Title: PC 24:0_18:1

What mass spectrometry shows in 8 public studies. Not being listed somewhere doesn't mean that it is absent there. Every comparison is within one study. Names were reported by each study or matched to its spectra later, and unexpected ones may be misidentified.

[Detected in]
* brain (Mus musculus)  2 studies
* ear skin (Mus musculus)  2 studies
* basal ganglia (Mus musculus)  2 studies
* cerebellum (Mus musculus)  2 studies
* cerebral cortex (Mus musculus)  2 studies
* hippocampus (Mus musculus)  2 studies
* hypothalamus (Mus musculus)  2 studies
* medulla (Mus musculus)  2 studies
* midbrain (Mus musculus)  2 studies
* pons (Mus musculus)  2 studies
* thalamus (Mus musculus)  2 studies
* HEK293 cells (Homo sapiens)  1 study
* brown adipose tissue (Mus musculus)  1 study
* eye (Mus musculus)  1 study
* skeletal muscle (Mus musculus)  1 study
* olfactory bulb (Mus musculus)  1 study
* heart (Mus musculus)  1 study
* CD8+ T cells (Mus musculus)  1 study
* liver (Mus musculus)  1 study

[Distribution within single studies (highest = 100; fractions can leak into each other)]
* Mus musculus: medulla 100, pons 73, thalamus 37, cerebellum 35, down to olfactory bulb 6

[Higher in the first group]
* plasma of female mice with experimental autoimmune encephalomyelitis | lauric acid-rich diet vs normal chow, both with vehicle | 2× (n=9)
* activated OT-I CD8+ T cells from mice expanded in culture | phosphoethanolamine (1 day) vs control medium | 1.6× (n=5)
* activated OT-I CD8+ T cells from mice expanded in culture | phosphoethanolamine (5 days) vs control medium | 1.5× (n=5)

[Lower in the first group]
* brown adipose tissue of 8-10 week old male C57BL/6J mice | Fads2 knockout vs wild type | 2.5× (n=3)
* ear skin of mice at 10 weeks of age | Spade vs wild type at 10 weeks | 1.8× (n=3)

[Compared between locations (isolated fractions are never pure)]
* brain regions of 92-week-old wild-type C57BL/6N mice | cerebellum vs cerebral cortex | 2.8× higher (n=16)